NUP49 Nucleoporin NUP49/NSP49, Saccharomyces cerevisiae [Q02199]

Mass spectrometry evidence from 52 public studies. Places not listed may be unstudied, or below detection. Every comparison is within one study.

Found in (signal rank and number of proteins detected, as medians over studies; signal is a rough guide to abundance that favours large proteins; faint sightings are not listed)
• cultured cells  rank 1600 of 3600 (47 studies, middle half 1400 to 2000)
• meiotic cells  rank 1700 of 2600 (1 study)
• colonies  rank 1600 of 2500 (1 study)

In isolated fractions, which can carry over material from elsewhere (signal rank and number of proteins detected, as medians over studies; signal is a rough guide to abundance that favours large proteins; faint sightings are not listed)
• cultured cells, 6,000 g pellet  rank 440 of 4000 (1 study)
• cultured cells, chromatin  rank 790 of 4300 (2 studies, 520 to 1100)
• cultured cells, 3,000 g pellet  rank 770 of 3900 (1 study)
• cultured cells, mitochondria  rank 780 of 3500 (2 studies, 660 to 910)
• cultured cells, 1,000 g pellet  rank 1100 of 3900 (1 study)

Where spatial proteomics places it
• nuclear envelope  yeast cells

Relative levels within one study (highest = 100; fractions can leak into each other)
• fractions of cultured cells: 6,000 g pellet 100, 3,000 g pellet 61, 1,000 g pellet 33, 12,000 g pellet 21, down to 24,000 g pellet 1

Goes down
• chromatin fraction of alpha-factor G1-arrested Saccharomyces cerevisiae cells; Zeocin vs untreated, in wild-type cells: 2.4× (n=3)
• Saccharomyces cerevisiae anchor-away strain cells; 42 °C for 30 min vs 25 °C, Hsf1-depleted Msn2/4-deleted cells: 1.9× (n=3)
• clarified lysate of Saccharomyces cerevisiae BY4742 cells from log-phase culture; desiccated and rehydrated soluble fraction vs total lysate: 2× (n=3)